## Pyruvaldehyde

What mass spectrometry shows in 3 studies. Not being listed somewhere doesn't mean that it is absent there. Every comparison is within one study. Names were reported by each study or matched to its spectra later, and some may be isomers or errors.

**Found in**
  blood serum (Mus musculus): 1 study
  feces (Mus musculus): 1 study

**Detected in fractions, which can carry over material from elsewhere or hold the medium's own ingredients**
  cultured cells, culture medium (Escherichia coli): 1 study